Title: PF3D7_1436800 – ATP-dependent Clp protease proteolytic subunit, Plasmodium falciparum

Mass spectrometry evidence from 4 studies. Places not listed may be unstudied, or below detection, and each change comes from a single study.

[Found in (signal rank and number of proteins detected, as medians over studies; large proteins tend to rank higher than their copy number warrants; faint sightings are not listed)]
gametocytes [no. 2100 of 4300 (1 study)]
asexual blood stage (Plasmodium falciparum with Homo sapiens) [no. 2500 of 5900 (1 study)]
cultured cells [no. 2000 of 3600 (1 study)]
cultured cells (Plasmodium falciparum with Homo sapiens) [no. 1700 of 2600 (1 study)]